**Xenopus laevis DNA polymerase beta (polb)**

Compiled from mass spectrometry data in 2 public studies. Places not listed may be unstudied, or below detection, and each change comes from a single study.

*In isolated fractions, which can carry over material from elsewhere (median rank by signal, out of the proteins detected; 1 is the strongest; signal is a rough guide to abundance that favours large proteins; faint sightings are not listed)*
egg extract, chromatin: #320 of 1200 (1 study)

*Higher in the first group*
UV-C (2000 J/m2) treated vs untreated sperm chromatin, both in mock-depleted extract [chromatin-bound proteins from sperm chromatin incubated in Xenopus laevis egg extract]: 2.6-fold (n=4)

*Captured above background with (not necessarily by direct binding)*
DNA beads vs control [DNA-bead pull-downs from Xenopus laevis egg extract]: 51-fold (n=4)